Glb1l – Galactosidase, beta 1-like in Rattus norvegicus

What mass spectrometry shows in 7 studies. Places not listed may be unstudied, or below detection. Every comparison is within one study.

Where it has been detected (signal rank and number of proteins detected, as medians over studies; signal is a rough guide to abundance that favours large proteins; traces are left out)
- bone marrow mesenchymal stromal cells: no. 1400 of 7300 (1 study)
- testis: no. 1500 of 5600 (1 study)
- spermatids: no. 1700 of 4200 (1 study)
- spermatocytes: no. 1800 of 4300 (1 study)
- cultured neuronal cells: no. 2800 of 6300 (1 study)
- RCS cells: no. 2200 of 3400 (1 study)
- R28 cells: no. 2600 of 4200 (1 study)
- Sertoli cells: no. 2900 of 4400 (1 study)

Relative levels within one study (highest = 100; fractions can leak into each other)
- testis 100, lung 22

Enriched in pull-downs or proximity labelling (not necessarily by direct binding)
- streptavidin pull-downs of pacSph-labelled sphingolipid-protein complexes from Sgpl1-knockout rat Ins1E cells; UV crosslinking vs no UV, after pacSph labelling: 7.4× (n=4, technical repeats)

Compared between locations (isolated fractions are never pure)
- Rattus norvegicus; testis vs kidney: quantified only in testis (n=4)